Title: Escherichia coli hflC (Modulator of FtsH protease HflC)

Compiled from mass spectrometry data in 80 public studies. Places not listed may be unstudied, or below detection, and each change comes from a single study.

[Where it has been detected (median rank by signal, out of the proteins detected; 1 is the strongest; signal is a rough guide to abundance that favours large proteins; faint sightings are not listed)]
- biofilm [no. 270 of 2100 (2 studies, 200 to 340)]
- cultured cells (Escherichia coli with Piromyces finnis) [no. 250 of 1600 (1 study)]
- cultured cells [no. 360 of 1600 (65 studies, middle half 270 to 460)]
- cultured cells (Escherichia coli with Escherichia virus T7) [no. 500 of 2700 (1 study)]
- cultured cells (Escherichia coli with Escherichia phage hildybeyeler) [no. 490 of 2400 (1 study)]
- cultured cells (Escherichia coli with Eggerthella lenta) [no. 480 of 1300 (1 study)]
- adhered cells [no. 670 of 1000 (1 study)]
- SNU-C5 cells (Homo sapiens with Escherichia coli) [no. 4600 of 9100 (1 study)]

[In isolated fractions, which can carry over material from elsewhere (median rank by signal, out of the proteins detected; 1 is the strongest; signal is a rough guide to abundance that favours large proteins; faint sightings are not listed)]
- cultured cells, membrane vesicles, gradient fraction 4 [no. 27 of 2000 (1 study)]
- cultured cells, membrane vesicles, gradient fraction 5 [no. 29 of 2000 (1 study)]
- cultured cells, membrane vesicles, gradient fraction 6 [no. 33 of 2000 (1 study)]
- cultured cells, outer membrane [no. 16 of 400 (1 study)]
- cultured cells, Tris/SDS-soluble fraction [no. 24 of 650 (1 study)]
- cultured cells, membrane vesicles, gradient fraction 3 [no. 43 of 1600 (1 study)]
- cultured cells, membrane vesicles, gradient fraction 7 [no. 61 of 2000 (1 study)]
- cultured cells, inclusion bodies [no. 50 of 1100 (1 study)]
- cultured cells, membranes [no. 70 of 1600 (2 studies, 55 to 86)]
- cultured cells, membrane vesicles, gradient fraction 11 [no. 100 of 1900 (1 study)]
- cultured cells, Tris/Triton X-100-soluble fraction [no. 80 of 820 (1 study)]
- cultured cells, membrane vesicles, gradient fraction 8 [no. 180 of 2000 (1 study)]
- cultured cells, 50S ribosomal particles [no. 120 of 860 (1 study)]
- cultured cells, insoluble fraction [no. 210 of 2000 (2 studies, 110 to 310)]
- cultured cells, 40S particles [no. 170 of 1000 (1 study)]
- cultured cells, protein aggregates [no. 290 of 2400 (1 study)]
- cultured cells, OOPS interphase [no. 280 of 1100 (1 study)]
- cultured cells, 30S ribosomal particles [no. 300 of 1000 (1 study)]
- cultured cells, soluble high molecular weight fraction [no. 450 of 1800 (1 study)]

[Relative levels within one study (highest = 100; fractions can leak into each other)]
- fractions of cultured cells: membrane vesicles, gradient fraction 4 100, membrane vesicles, gradient fraction 5 82, membrane vesicles, gradient fraction 3 81, membrane vesicles, gradient fraction 6 63, down to membrane vesicles 26
- fractions of cultured cells: Tris/SDS-soluble fraction 100, Tris/Triton X-100-soluble fraction 47

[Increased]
- Escherichia coli MG1655 cells grown in LB | dnaKJ deletion vs wild type | 2.5× (n=2)
- Escherichia coli MG1655 cells grown in LB | dnaKJ and lon deletion vs wild type | 2.2× (n=2)
- Escherichia coli K-12 cells | editing-deficient IleRS vs wild-type IleRS, both with clpB deletion and valine added | 1.6× (n=4)
- Escherichia coli K-12 cells | editing-deficient IleRS vs wild-type IleRS, both with clpB deletion and norvaline added | 1.6× (n=4)
- Escherichia coli K-12 cells | valine added vs no addition, editing-deficient IleRS with clpB deletion | 1.5× (n=4)
- Escherichia coli W3110 Δrha cells carrying a rhamnose-inducible expression vector, grown in LB | periplasmic hGH production (DsbA signal peptide) vs empty vector | 1.7× (n=3)
- Escherichia coli W3110 Δrha cells carrying a rhamnose-inducible expression vector, grown in LB | periplasmic hGH production (Hbp signal peptide) vs empty vector | 1.9× (n=3)
- Escherichia coli W3110 Δrha cells carrying a rhamnose-inducible expression vector, grown in LB | periplasmic hGH production (OmpA signal peptide) vs empty vector | 1.7× (n=3)

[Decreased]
- extraintestinal pathogenic Escherichia coli strain UTI89 grown in LB to mid-log phase | miaA deletion vs wild type | 3.3× (n=3)
- 40S particles from sucrose gradients of Escherichia coli K-12 cells vs 50S ribosomal particles from sucrose gradients of Escherichia coli K-12 cells | 40S particles vs 50S particles, both in rneΔMTS strain | 2× (n=4)
- OOPS interphase (protein-RNA adducts) from UV-cross-linked Escherichia coli K-12 DH5α cells grown in M9LB medium | early stationary phase vs exponential phase | 1.4× (n=3)
- Escherichia coli K-12 MG1655 cells grown in Gutnick minimal medium and nitrogen-starved for 24 h | hfq deletion vs wild type | 2.4× (n=3)

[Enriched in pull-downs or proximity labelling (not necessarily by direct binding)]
- TALON pull-downs of membrane extracts from Escherichia coli BL21 cells overexpressing SecYEG | His-tagged SecYEG pull-down vs untagged SecYEG control, without cross-linking | 19× (n=4)
- anti-FLAG pull-downs of peptidisc-reconstituted membrane proteome from Escherichia coli K-12 cells | PpiD-SPA pull-down vs control pull-down | 13× (n=6)
- anti-FLAG pull-downs of peptidisc-reconstituted membrane proteome from Escherichia coli K-12 cells | SecY-SPA pull-down vs control pull-down | 7.1× (n=3)

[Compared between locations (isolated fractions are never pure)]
- Escherichia coli K-12 MG1655 cells grown in LB to early stationary phase | Tris/Triton X-100-soluble fraction vs Tris-soluble fraction | quantified only in Triton-soluble (n=3)
- Escherichia coli K-12 MG1655 cells grown in LB to early stationary phase | Tris/SDS-soluble fraction vs Tris-soluble fraction | quantified only in SDS-soluble (n=3)